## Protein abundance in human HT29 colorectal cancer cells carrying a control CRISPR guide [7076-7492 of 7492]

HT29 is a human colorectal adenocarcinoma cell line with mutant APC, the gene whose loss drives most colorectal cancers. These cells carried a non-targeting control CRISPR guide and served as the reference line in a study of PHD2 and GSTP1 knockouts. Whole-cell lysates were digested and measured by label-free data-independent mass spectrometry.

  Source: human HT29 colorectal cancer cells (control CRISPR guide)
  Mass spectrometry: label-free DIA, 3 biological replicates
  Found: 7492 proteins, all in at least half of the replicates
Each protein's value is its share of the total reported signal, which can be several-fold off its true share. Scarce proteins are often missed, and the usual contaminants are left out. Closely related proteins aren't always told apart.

| Gene | Description | Amount (ppm) |
| --- | --- | --- |
| MED9 | Mediator of RNA polymerase II transcription subunit 9 | 0.79 |
| ARSK | Arylsulfatase K | 0.78 |
| CLGN | Calmegin | 0.78 |
| MAPRE3 | Microtubule-associated protein RP/EB family member 3 | 0.78 |
| SHROOM2 | Protein Shroom2 | 0.78 |
| TOX2 | TOX high mobility group box family member 2 | 0.78 |
| THEMIS2 | Protein THEMIS2 | 0.78 |
| IFNGR1 | Interferon gamma receptor 1 | 0.78 |
| DXO | Decapping and exoribonuclease protein | 0.78 |
| ADGRG6 | Adhesion G-protein coupled receptor G6 | 0.78 |
| SNX14 | Sorting nexin-14 | 0.78 |
| SHROOM1 | Protein Shroom1 | 0.78 |
| KMT5A | N-lysine methyltransferase KMT5A | 0.77 |
| GTF2H5 | General transcription factor IIH subunit 5 | 0.77 |
| MIER3 | Mesoderm induction early response protein 3 | 0.77 |
| AP5Z1 | AP-5 complex subunit zeta-1 | 0.77 |
| CDKN2B | Cyclin-dependent kinase 4 inhibitor B | 0.77 |
| DENND6A | Protein DENND6A | 0.77 |
| MIDN | Midnolin | 0.77 |
| SPPL2B | Signal peptide peptidase-like 2B | 0.77 |
| KLF10 | Krueppel-like factor 10 | 0.77 |
| PRR12 | Proline-rich protein 12 | 0.77 |
| UNC13B | Protein unc-13 homolog B | 0.76 |
| TMC4 | Voltage-gated chloride channel TMC4 | 0.76 |
| MARCHF7 | E3 ubiquitin-protein ligase MARCHF7 | 0.76 |
| FAS | Tumor necrosis factor receptor superfamily member 6 | 0.76 |
| PARP16 | Protein mono-ADP-ribosyltransferase PARP16 | 0.75 |
| MTMR3 | Phosphatidylinositol-3,5-bisphosphate 3-phosphatase MTMR3 | 0.75 |
| CEP83 | Centrosomal protein of 83 kDa | 0.75 |
| MBOAT2 | Membrane-bound glycerophospholipid O-acyltransferase 2 | 0.75 |
| GNPTG | N-acetylglucosamine-1-phosphotransferase subunit gamma | 0.75 |
| WIPI1 | WD repeat domain phosphoinositide-interacting protein 1 | 0.75 |
| SLC25A26 | Mitochondrial S-adenosylmethionine carrier protein | 0.75 |
| TROAP | Tastin | 0.74 |
| TIMM10B | Mitochondrial import inner membrane translocase subunit Tim10 B | 0.74 |
| SOX4 | Transcription factor SOX-4 | 0.74 |
| SEC14L1 | SEC14-like protein 1 | 0.74 |
| FBXO5 | F-box only protein 5 | 0.74 |
| MFSD3 | Major facilitator superfamily domain-containing protein 3 | 0.74 |
| EAPP | E2F-associated phosphoprotein | 0.74 |
| ERCC5 | DNA excision repair protein ERCC-5 | 0.74 |
| CDC42EP3 | Cdc42 effector protein 3 | 0.73 |
| TNKS2 | Poly [ADP-ribose] polymerase tankyrase-2 | 0.73 |
| CLK4 | Dual specificity protein kinase CLK4 | 0.73 |
| ZSCAN31 | Zinc finger and SCAN domain-containing protein 31 | 0.73 |
| TAPT1 | Transmembrane anterior posterior transformation protein 1 homolog | 0.73 |
| CASP4 | Caspase-4 | 0.73 |
| EHF | ETS homologous factor | 0.73 |
| ZNF552 | Zinc finger protein 552 | 0.73 |
| SSH2 | Protein phosphatase Slingshot homolog 2 | 0.73 |
| SH3D19 | SH3 domain-containing protein 19 | 0.73 |
| RNF41 | E3 ubiquitin-protein ligase NRDP1 | 0.72 |
| MRTFA | Myocardin-related transcription factor A | 0.72 |
| SGCB | Beta-sarcoglycan | 0.72 |
| SNAPC3 | snRNA-activating protein complex subunit 3 | 0.72 |
| PROSER1 | Proline and serine-rich protein 1 | 0.72 |
| LENG9 | Leukocyte receptor cluster member 9 | 0.72 |
| DALRD3 | DALR anticodon-binding domain-containing protein 3 | 0.71 |
| PANK1 | Pantothenate kinase 1 | 0.71 |
| SIDT2 | SID1 transmembrane family member 2 | 0.71 |
| SNRK | SNF-related serine/threonine-protein kinase | 0.71 |
| MPLKIP | M-phase-specific PLK1-interacting protein | 0.71 |
| CFD | Complement factor D | 0.71 |
| LRP10 | Low-density lipoprotein receptor-related protein 10 | 0.71 |
| TBC1D2B | TBC1 domain family member 2B | 0.7 |
| SLC25A44 | Solute carrier family 25 member 44 | 0.7 |
| SNAPC2 | snRNA-activating protein complex subunit 2 | 0.7 |
| DTWD2 | tRNA-uridine aminocarboxypropyltransferase 2 | 0.7 |
| ZNF318 | Zinc finger protein 318 | 0.69 |
| HS6ST2 | Heparan-sulfate 6-O-sulfotransferase 2 | 0.69 |
| LMCD1 | LIM and cysteine-rich domains protein 1 | 0.69 |
| EFCAB7 | EF-hand calcium-binding domain-containing protein 7 | 0.69 |
| ZZZ3 | ZZ-type zinc finger-containing protein 3 | 0.69 |
| TSC22D3 | TSC22 domain family protein 3 | 0.69 |
| CORO7 | Coronin-7 | 0.68 |
| APBA3 | Amyloid-beta A4 precursor protein-binding family A member 3 | 0.68 |
| TRAF3 | TNF receptor-associated factor 3 | 0.68 |
| TOR2A | Torsin-2A | 0.68 |
| CLASRP | CLK4-associating serine/arginine rich protein | 0.67 |
| UBOX5 | RING finger protein 37 | 0.67 |
| NES | Nestin | 0.66 |
| FDX2 | Ferredoxin-2, mitochondrial | 0.66 |
| ZNF354A/ZNF354B | Zinc finger protein 354A | 0.66 |
| UBTD1 | Ubiquitin domain-containing protein 1 | 0.65 |
| TSC1 | Hamartin | 0.65 |
| FOXJ2 | Forkhead box protein J2 | 0.65 |
| NR2C1 | Nuclear receptor subfamily 2 group C member 1 | 0.65 |
| KBTBD7 | Kelch repeat and BTB domain-containing protein 7 | 0.65 |
| TMEM39A | Transmembrane protein 39A | 0.65 |
| SPHK2 | Sphingosine kinase 2 | 0.64 |
| BCL9 | B-cell CLL/lymphoma 9 protein | 0.64 |
| SLC27A3 | Long-chain fatty acid transport protein 3 | 0.64 |
| AFG1L | AFG1-like ATPase | 0.64 |
| JARID2 | Protein Jumonji | 0.64 |
| RESF1 | Retroelement silencing factor 1 | 0.64 |
| SMCR8 | Guanine nucleotide exchange protein SMCR8 | 0.64 |
| TINAGL1 | Tubulointerstitial nephritis antigen-like | 0.64 |
| SGO2 | Shugoshin 2 | 0.64 |
| CPTP | Ceramide-1-phosphate transfer protein | 0.64 |
| FBXW5 | F-box/WD repeat-containing protein 5 | 0.63 |
| BORA | Protein aurora borealis | 0.63 |
| EIF2AK3 | Eukaryotic translation initiation factor 2-alpha kinase 3 | 0.63 |
| LPIN1 | Phosphatidate phosphatase LPIN1 | 0.63 |
| FIZ1 | Flt3-interacting zinc finger protein 1 | 0.63 |
| ZNF317 | Zinc finger protein 317 | 0.62 |
| ABCC3 | ATP-binding cassette sub-family C member 3 | 0.62 |
| CDK5RAP2 | CDK5 regulatory subunit-associated protein 2 | 0.62 |
| DYNC2LI1 | Cytoplasmic dynein 2 light intermediate chain 1 | 0.62 |
| FHIP2B | FHF complex subunit HOOK-interacting protein 2B | 0.62 |
| SAMD4A | Protein Smaug homolog 1 | 0.62 |
| RAPGEF2 | Rap guanine nucleotide exchange factor 2 | 0.62 |
| CNST | Consortin | 0.62 |
| TMEM242 | Transmembrane protein 242 | 0.61 |
| C15orf39 | Uncharacterized protein C15orf39 | 0.61 |
| SASH1 | SAM and SH3 domain-containing protein 1 | 0.61 |
| ATXN7L3 | Ataxin-7-like protein 3 | 0.61 |
| RYBP | RING1 and YY1-binding protein | 0.61 |
| ASNSD1 | Asparagine synthetase domain-containing protein 1 | 0.6 |
| KDM5A | Lysine-specific demethylase 5A | 0.6 |
| PAXIP1 | PAX-interacting protein 1 | 0.6 |
| RNPC3 | RNA-binding region-containing protein 3 | 0.6 |
| ACTMAP | Actin maturation protease | 0.6 |
| AEN | Apoptosis-enhancing nuclease | 0.6 |
| PHACTR2 | Phosphatase and actin regulator 2 | 0.6 |
| AGA | N(4)-(beta-N-acetylglucosaminyl)-L-asparaginase | 0.6 |
| EML1 | Echinoderm microtubule-associated protein-like 1 | 0.6 |
| KSR1 | Kinase suppressor of Ras 1 | 0.6 |
| ZNF264 | Zinc finger protein 264 | 0.6 |
| MRFAP1L2 | MORF4 family associated protein 1 like 2 | 0.6 |
| TTC21B | Tetratricopeptide repeat protein 21B | 0.6 |
| SLC26A2 | Sulfate transporter | 0.59 |
| MFSD6 | Major facilitator superfamily domain-containing protein 6 | 0.59 |
| VCPKMT | Protein N-lysine methyltransferase METTL21D | 0.59 |
| ZBTB1 | Zinc finger and BTB domain-containing protein 1 | 0.59 |
| HS6ST1 | Heparan-sulfate 6-O-sulfotransferase 1 | 0.59 |
| ARHGEF26 | Rho guanine nucleotide exchange factor 26 | 0.59 |
| CARD8 | Caspase recruitment domain-containing protein 8 | 0.59 |
| KMT2D | Histone-lysine N-methyltransferase 2D | 0.59 |
| FBXL15 | F-box/LRR-repeat protein 15 | 0.59 |
| C4A/C4B | Complement C4-A | 0.58 |
| DMTN | Dematin | 0.58 |
| CCDC88C | Protein Daple | 0.58 |
| CENPE | Centromere-associated protein E | 0.58 |
| ZNF672 | Zinc finger protein 672 | 0.58 |
| DPYSL4 | Dihydropyrimidinase-related protein 4 | 0.58 |
| RPGRIP1L | Protein fantom | 0.58 |
| FGD6 | FYVE, RhoGEF and PH domain-containing protein 6 | 0.58 |
| RB1CC1 | RB1-inducible coiled-coil protein 1 | 0.57 |
| MCOLN1 | Mucolipin-1 | 0.57 |
| TUFT1 | Tuftelin | 0.57 |
| ZBTB24 | Zinc finger and BTB domain-containing protein 24 | 0.56 |
| CCDC88A | Girdin | 0.56 |
| FAM117B | Protein FAM117B | 0.56 |
| CENPI | Centromere protein I | 0.56 |
| DMWD | Dystrophia myotonica WD repeat-containing protein | 0.56 |
| FUT1 | Galactoside alpha-(1,2)-fucosyltransferase 1 | 0.56 |
| KDM6A | Lysine-specific demethylase 6A | 0.56 |
| PPDPF | Pancreatic progenitor cell differentiation and proliferation factor | 0.55 |
| ADCK5 | Uncharacterized aarF domain-containing protein kinase 5 | 0.55 |
| IP6K1 | Inositol hexakisphosphate kinase 1 | 0.55 |
| ANKRD11 | Ankyrin repeat domain-containing protein 11 | 0.55 |
| CCNQ | Cyclin-Q | 0.54 |
| DOT1L | Histone-lysine N-methyltransferase, H3 lysine-79 specific | 0.54 |
| EPC1 | Enhancer of polycomb homolog 1 | 0.54 |
| UBE3B | Ubiquitin-protein ligase E3B | 0.54 |
| PEAK1 | Inactive tyrosine-protein kinase PEAK1 | 0.54 |
| ABHD4 | (Lyso)-N-acylphosphatidylethanolamine lipase | 0.53 |
| PHLDB3 | Pleckstrin homology-like domain family B member 3 | 0.53 |
| HECTD4 | Probable E3 ubiquitin-protein ligase HECTD4 | 0.53 |
| ZSWIM9 | Uncharacterized protein ZSWIM9 | 0.53 |
| OASL | 2'-5'-oligoadenylate synthase-like protein | 0.53 |
| SLC6A17 | Sodium-dependent neutral amino acid transporter SLC6A17 | 0.53 |
| GORASP1 | Golgi reassembly-stacking protein 1 | 0.53 |
| SLC15A4 | Solute carrier family 15 member 4 | 0.52 |
| BBS7 | BBSome complex member BBS7 | 0.52 |
| MCF2L | Guanine nucleotide exchange factor DBS | 0.52 |
| MAP3K6 | Mitogen-activated protein kinase kinase kinase 6 | 0.52 |
| PLEKHG6 | Pleckstrin homology domain-containing family G member 6 | 0.52 |
| ZBTB43 | Zinc finger and BTB domain-containing protein 43 | 0.52 |
| CRAT | Carnitine O-acetyltransferase | 0.52 |
| ZNF407 | Zinc finger protein 407 | 0.52 |
| STIL | SCL-interrupting locus protein | 0.52 |
| CLIP4 | CAP-Gly domain-containing linker protein 4 | 0.51 |
| ZNF670 | Zinc finger protein 670 | 0.51 |
| NRBP2 | Nuclear receptor-binding protein 2 | 0.51 |
| DOCK4 | Dedicator of cytokinesis protein 4 | 0.51 |
| PRKAB2 | 5'-AMP-activated protein kinase subunit beta-2 | 0.51 |
| ETS1 | Protein C-ets-1 | 0.51 |
| PPP1R15B | Protein phosphatase 1 regulatory subunit 15B | 0.5 |
| GFOD2 | Glucose-fructose oxidoreductase domain-containing protein 2 | 0.5 |
| CERCAM | Inactive glycosyltransferase 25 family member 3 | 0.5 |
| SESN2 | Sestrin-2 | 0.5 |
| UNC5B | Netrin receptor UNC5B | 0.5 |
| R3HDM2 | R3H domain-containing protein 2 | 0.5 |
| SLC16A7 | Monocarboxylate transporter 2 | 0.5 |
| SENP5 | Sentrin-specific protease 5 | 0.5 |
| RNF187 | E3 ubiquitin-protein ligase RNF187 | 0.5 |
| TYSND1 | Peroxisomal leader peptide-processing protease | 0.49 |
| CHPF2 | Chondroitin sulfate glucuronyltransferase | 0.49 |
| MAP4K5 | Mitogen-activated protein kinase kinase kinase kinase 5 | 0.49 |
| PTPRS | Receptor-type tyrosine-protein phosphatase S | 0.49 |
| PPIP5K1 | Inositol hexakisphosphate and diphosphoinositol-pentakisphosphate kinase 1 | 0.49 |
| KCTD18 | BTB/POZ domain-containing protein KCTD18 | 0.48 |
| PRXL2A | Peroxiredoxin-like 2A | 0.48 |
| NBEAL1 | Neurobeachin-like protein 1 | 0.48 |
| ARHGDIB | Rho GDP-dissociation inhibitor 2 | 0.48 |
| RTEL1 | Regulator of telomere elongation helicase 1 | 0.47 |
| PSEN2 | Presenilin-2 | 0.47 |
| CNTROB | Centrobin | 0.47 |
| MLF1 | Myeloid leukemia factor 1 | 0.47 |
| USP43 | Ubiquitin carboxyl-terminal hydrolase 43 | 0.47 |
| FANCB | Fanconi anemia group B protein | 0.47 |
| NDFIP2 | NEDD4 family-interacting protein 2 | 0.46 |
| MFSD8 | Major facilitator superfamily domain-containing protein 8 | 0.46 |
| TSC22D2 | TSC22 domain family protein 2 | 0.46 |
| TRIM41 | E3 ubiquitin-protein ligase TRIM41 | 0.46 |
| HERPUD1 | Homocysteine-responsive endoplasmic reticulum-resident ubiquitin-like domain member 1 protein | 0.46 |
| HSPG2 | Basement membrane-specific heparan sulfate proteoglycan core protein | 0.46 |
| CARD10 | Caspase recruitment domain-containing protein 10 | 0.46 |
| ZNF385B | Zinc finger protein 385B | 0.46 |
| RNF170 | E3 ubiquitin-protein ligase RNF170 | 0.45 |
| C2CD3 | C2 domain-containing protein 3 | 0.45 |
| FEM1A | Protein fem-1 homolog A | 0.45 |
| ZNF551 | Zinc finger protein 551 | 0.45 |
| FRK | Tyrosine-protein kinase FRK | 0.44 |
| TMCC1 | Transmembrane and coiled-coil domains protein 1 | 0.44 |
| TSKU | Tsukushi | 0.43 |
| SYN2 | Synapsin-2 | 0.43 |
| PIK3AP1 | Phosphoinositide 3-kinase adapter protein 1 | 0.42 |
| RAB26 | Ras-related protein Rab-26 | 0.42 |
| PRODH | Proline dehydrogenase 1, mitochondrial | 0.42 |
| B4GAT1 | Beta-1,4-glucuronyltransferase 1 | 0.42 |
| LETMD1 | LETM1 domain-containing protein 1 | 0.41 |
| DGKQ | Diacylglycerol kinase theta | 0.41 |
| ATXN1L | Ataxin-1-like | 0.41 |
| ZFYVE9 | Zinc finger FYVE domain-containing protein 9 | 0.41 |
| SEMA3B | Semaphorin-3B | 0.41 |
| TICAM1 | TIR domain-containing adapter molecule 1 | 0.41 |
| NKAPD1 | Uncharacterized protein NKAPD1 | 0.41 |
| ZBTB33 | Transcriptional regulator Kaiso | 0.4 |
| FBXL4 | F-box/LRR-repeat protein 4 | 0.4 |
| ITGB1BP1 | Integrin beta-1-binding protein 1 | 0.4 |
| FOSL2 | Fos-related antigen 2 | 0.4 |
| NTAN1 | Protein N-terminal asparagine amidohydrolase | 0.4 |
| GPRC5B | G-protein coupled receptor family C group 5 member B | 0.39 |
| ZNF3 | Zinc finger protein 3 | 0.39 |
| ELK1 | ETS domain-containing protein Elk-1 | 0.39 |
| PRR36 | Proline-rich protein 36 | 0.39 |
| DGKD | Diacylglycerol kinase delta | 0.39 |
| LANCL3 | LanC-like protein 3 | 0.38 |
| ABRAXAS1 | BRCA1-A complex subunit Abraxas 1 | 0.38 |
| OSMR | Oncostatin-M-specific receptor subunit beta | 0.38 |
| ZNF480 | Zinc finger protein 480 | 0.38 |
| LTBP3 | Latent-transforming growth factor beta-binding protein 3 | 0.38 |
| ENGASE | Cytosolic endo-beta-N-acetylglucosaminidase | 0.37 |
| RNF6 | E3 ubiquitin-protein ligase RNF6 | 0.37 |
| ZNF7 | Zinc finger protein 7 | 0.37 |
| ROGDI | Protein rogdi homolog | 0.37 |
| FBXL3 | F-box/LRR-repeat protein 3 | 0.37 |
| PPP1R3D | Protein phosphatase 1 regulatory subunit 3D | 0.37 |
| TIGD2 | Tigger transposable element-derived protein 2 | 0.37 |
| IFIH1 | Interferon-induced helicase C domain-containing protein 1 | 0.36 |
| GPBP1 | Vasculin | 0.36 |
| ANTXR2 | Anthrax toxin receptor 2 | 0.35 |
| TBL1Y | F-box-like/WD repeat-containing protein TBL1Y | 0.35 |
| LMTK2 | Serine/threonine-protein kinase LMTK2 | 0.35 |
| SMPD2 | Sphingomyelin phosphodiesterase 2 | 0.35 |
| TBC1D20 | TBC1 domain family member 20 | 0.35 |
| LRP8 | Low-density lipoprotein receptor-related protein 8 | 0.35 |
| SLC12A8 | Solute carrier family 12 member 8 | 0.35 |
| CLN3 | Battenin | 0.35 |
| BTBD9 | BTB/POZ domain-containing protein 9 | 0.35 |
| ALMS1 | Centrosome-associated protein ALMS1 | 0.35 |
| JMJD7 | Bifunctional peptidase and (3S)-lysyl hydroxylase JMJD7 | 0.34 |
| P2RX4 | P2X purinoceptor 4 | 0.34 |
| CYP4F22 | Ultra-long-chain fatty acid omega-hydroxylase | 0.34 |
| CDIN1 | CDAN1-interacting nuclease 1 | 0.33 |
| TMEM38A | Trimeric intracellular cation channel type A | 0.33 |
| ALS2CL | ALS2 C-terminal-like protein | 0.33 |
| ERN1 | Serine/threonine-protein kinase/endoribonuclease IRE1 | 0.33 |
| ZBTB8OS | Protein archease | 0.33 |
| USP30 | Ubiquitin carboxyl-terminal hydrolase 30 | 0.33 |
| PER1 | Period circadian protein homolog 1 | 0.33 |
| GEN1 | Flap endonuclease GEN homolog 1 | 0.33 |
| TTC7A | Tetratricopeptide repeat protein 7A | 0.32 |
| ZNF566 | Zinc finger protein 566 | 0.32 |
| RGS12 | Regulator of G-protein signaling 12 | 0.32 |
| SATB2 | DNA-binding protein SATB2 | 0.32 |
| ENTPD4 | Ectonucleoside triphosphate diphosphohydrolase 4 | 0.32 |
| GARRE1 | Granule associated Rac and RHOG effector protein 1 | 0.31 |
| AGPAT4 | 1-acyl-sn-glycerol-3-phosphate acyltransferase delta | 0.31 |
| CFAP410 | Cilia- and flagella-associated protein 410 | 0.31 |
| SMARCD3 | SWI/SNF-related matrix-associated actin-dependent regulator of chromatin subfamily D member 3 | 0.31 |
| ADPRH | ADP-ribosylhydrolase ARH1 | 0.31 |
| MLLT10 | Protein AF-10 | 0.3 |
| PIAS3 | E3 SUMO-protein ligase PIAS3 | 0.3 |
| KLF13 | Krueppel-like factor 13 | 0.3 |
| ZNF106 | Zinc finger protein 106 | 0.3 |
| MARVELD2 | MARVEL domain-containing protein 2 | 0.3 |
| SUCO | SUN domain-containing ossification factor | 0.3 |
| RPS6KC1 | Ribosomal protein S6 kinase delta-1 | 0.3 |
| PDE8A | High affinity cAMP-specific and IBMX-insensitive 3',5'-cyclic phosphodiesterase 8A | 0.3 |
| B4GALNT1 | Beta-1,4 N-acetylgalactosaminyltransferase 1 | 0.3 |
| ZFP37 | Zinc finger protein 37 homolog | 0.3 |
| MAT1A | S-adenosylmethionine synthase isoform type-1 | 0.29 |
| WDR24 | GATOR2 complex protein WDR24 | 0.29 |
| PTPN13 | Tyrosine-protein phosphatase non-receptor type 13 | 0.29 |
| DGCR6 | Protein DGCR6 | 0.29 |
| PHF21A | PHD finger protein 21A | 0.28 |
| MSANTD4 | Myb/SANT-like DNA-binding domain-containing protein 4 | 0.28 |
| WSB2 | WD repeat and SOCS box-containing protein 2 | 0.28 |
| ZC3H3 | Zinc finger CCCH domain-containing protein 3 | 0.28 |
| TIGD5 | Tigger transposable element-derived protein 5 | 0.28 |
| HOXB9 | Homeobox protein Hox-B9 | 0.28 |
| SLC29A2 | Equilibrative nucleoside transporter 2 | 0.27 |
| BICD1 | Protein bicaudal D homolog 1 | 0.27 |
| MNX1 | Motor neuron and pancreas homeobox protein 1 | 0.27 |
| HMGXB3 | HMG domain-containing protein 3 | 0.27 |
| SERINC1 | Serine incorporator 1 | 0.27 |
| CDX2 | Homeobox protein CDX-2 | 0.27 |
| TMEM268 | Transmembrane protein 268 | 0.27 |
| UPRT | Uracil phosphoribosyltransferase homolog | 0.26 |
| ADGRA3 | Adhesion G protein-coupled receptor A3 | 0.26 |
| BCL2L11 | Bcl-2-like protein 11 | 0.26 |
| BCL2L2 | Bcl-2-like protein 2 | 0.26 |
| ABHD15 | Protein ABHD15 | 0.26 |
| ABCC10 | ATP-binding cassette sub-family C member 10 | 0.26 |
| PHF20 | PHD finger protein 20 | 0.26 |
| ZBED5 | Zinc finger BED domain-containing protein 5 | 0.26 |
| COBL | Protein cordon-bleu | 0.25 |
| GLT8D2 | Glycosyltransferase 8 domain-containing protein 2 | 0.25 |
| CRAMP1 | Protein cramped-like | 0.25 |
| RIPK4 | Receptor-interacting serine/threonine-protein kinase 4 | 0.25 |
| SLC12A6 | Solute carrier family 12 member 6 | 0.25 |
| UST | Uronyl 2-sulfotransferase | 0.25 |
| ADAT1 | tRNA-specific adenosine deaminase 1 | 0.25 |
| CD33 | Myeloid cell surface antigen CD33 | 0.24 |
| PLEKHN1 | Pleckstrin homology domain-containing family N member 1 | 0.24 |
| DENND4B | DENN domain-containing protein 4B | 0.24 |
| MAGI3 | Membrane-associated guanylate kinase, WW and PDZ domain-containing protein 3 | 0.24 |
| L1RE1 | LINE-1 retrotransposable element ORF1 protein | 0.24 |
| PCDHGB4 | Protocadherin gamma-B4 | 0.24 |
| POSTN | Periostin | 0.24 |
| VDR | Vitamin D3 receptor | 0.23 |
| CRBN | Protein cereblon | 0.23 |
| KPTN | KICSTOR complex protein kaptin | 0.23 |
| DCLRE1A | DNA cross-link repair 1A protein | 0.22 |
| ZNF330 | Zinc finger protein 330 | 0.22 |
| MAST3 | Microtubule-associated serine/threonine-protein kinase 3 | 0.22 |
| ZNF468 | Zinc finger protein 468 | 0.22 |
| ZNF888 | Zinc finger protein 888 | 0.21 |
| TEP1 | Telomerase protein component 1 | 0.21 |
| RWDD2B | RWD domain-containing protein 2B | 0.21 |
| ZNF250 | Zinc finger protein 250 | 0.2 |
| ATXN7 | Ataxin-7 | 0.2 |
| ZNF865 | Zinc finger protein 865 | 0.2 |
| MYRF | Myelin regulatory factor | 0.2 |
| TRIB3 | Tribbles homolog 3 | 0.2 |
| GGT7 | Glutathione hydrolase 7 | 0.2 |
| MAP3K5 | Mitogen-activated protein kinase kinase kinase 5 | 0.19 |
| ST7 | Suppressor of tumorigenicity 7 protein | 0.19 |
| MCM9 | DNA helicase MCM9 | 0.19 |
| GPR108 | Protein GPR108 | 0.19 |
| PPP1R35 | Protein phosphatase 1 regulatory subunit 35 | 0.19 |
| N4BP2 | NEDD4-binding protein 2 | 0.19 |
| USP28 | Ubiquitin carboxyl-terminal hydrolase 28 | 0.19 |
| ZNF691 | Zinc finger protein 691 | 0.18 |
| HYCC2 | Hyccin 2 | 0.18 |
| AZIN1 | Antizyme inhibitor 1 | 0.18 |
| SLC25A36 | Solute carrier family 25 member 36 | 0.18 |
| TMEM183A | Transmembrane protein 183A | 0.18 |
| DIXDC1 | Dixin | 0.17 |
| TMC5 | Transmembrane channel-like protein 5 | 0.17 |
| WDR25 | WD repeat-containing protein 25 | 0.17 |
| OSBP2 | Oxysterol-binding protein 2 | 0.17 |
| ZNF268 | Zinc finger protein 268 | 0.17 |
| CTSV | Cathepsin L2 | 0.17 |
| ADCY3 | Adenylate cyclase type 3 | 0.16 |
| ZFP36 | mRNA decay activator protein ZFP36 | 0.16 |
| CENPH | Centromere protein H | 0.16 |
| PGGHG | Protein-glucosylgalactosylhydroxylysine glucosidase | 0.16 |
| CLOCK | Circadian locomoter output cycles protein kaput | 0.15 |
| PEX10 | Peroxisome biogenesis factor 10 | 0.15 |
| PHLPP1 | PH domain leucine-rich repeat-containing protein phosphatase 1 | 0.14 |
| RAB11FIP2 | Rab11 family-interacting protein 2 | 0.14 |
| AKIP1 | A-kinase-interacting protein 1 | 0.14 |
| GAREM1 | GRB2-associated and regulator of MAPK protein 1 | 0.14 |
| DBF4 | Protein DBF4 homolog A | 0.14 |
| JMJD4 | 2-oxoglutarate and iron-dependent oxygenase JMJD4 | 0.13 |
| DENND1A | DENN domain-containing protein 1A | 0.13 |
| FAM3A | Protein FAM3A | 0.12 |
| BNIP3L | BCL2/adenovirus E1B 19 kDa protein-interacting protein 3-like | 0.12 |
| CEP104 | Centrosomal protein of 104 kDa | 0.12 |
| ENPP1 | Ectonucleotide pyrophosphatase/phosphodiesterase family member 1 | 0.12 |
| NAT9 | Alpha/beta-tubulin-N-acetyltransferase 9 | 0.12 |
| GJC1 | Gap junction gamma-1 protein | 0.12 |
| SREBF2 | Sterol regulatory element-binding protein 2 | 0.12 |
| BACH1 | Transcription regulator protein BACH1 | 0.11 |
| ITPR2 | Inositol 1,4,5-trisphosphate-gated calcium channel ITPR2 | 0.11 |
| ITPRIPL2 | Inositol 1,4,5-trisphosphate receptor-interacting protein-like 2 | 0.11 |
| GLI4 | Zinc finger protein GLI4 | 0.1 |
| ZNF746 | Zinc finger protein 746 | 0.1 |
| ATF3 | Cyclic AMP-dependent transcription factor ATF-3 | 0.098 |
| CAPN15 | Calpain-15 | 0.095 |
| ZFP62 | Zinc finger protein 62 homolog | 0.092 |
| SCARA3 | Scavenger receptor class A member 3 | 0.089 |
| DEPDC1 | DEP domain-containing protein 1A | 0.081 |
| PPP1R13B | Apoptosis-stimulating of p53 protein 1 | 0.073 |
| DAPK1 | Death-associated protein kinase 1 | 0.073 |
| WASHC2C | WASH complex subunit 2C | 0.072 |
| USP31 | Ubiquitin carboxyl-terminal hydrolase 31 | 0.067 |
| ZMIZ1 | Zinc finger MIZ domain-containing protein 1 | 0.057 |
| MPHOSPH9 | M-phase phosphoprotein 9 | 0.054 |
| CASZ1 | Zinc finger protein castor homolog 1 | 0.053 |
| CCSER2 | Serine-rich coiled-coil domain-containing protein 2 | 0.053 |
| POF1B | Protein POF1B | 0.051 |
| INPP5A | Inositol polyphosphate-5-phosphatase A | 0.034 |